## RBP-L – RNA-binding protein L, Oryza sativa

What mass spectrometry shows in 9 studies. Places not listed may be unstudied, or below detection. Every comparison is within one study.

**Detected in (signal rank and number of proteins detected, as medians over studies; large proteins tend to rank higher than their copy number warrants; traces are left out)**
- leaf (Oryza sativa with Magnaporthe oryzae)	#490 of 2300 (1 study)
- shoot (Oryza sativa with Rhizoctonia solani)	#940 of 4300 (1 study)
- shoot	#950 of 4300 (1 study)
- cultured cells	#720 of 1900 (1 study)
- leaf	#1900 of 6800 (6 studies, 430 to 3000)
- seedling	#1600 of 4200 (1 study)
- seed	#2500 of 6000 (1 study)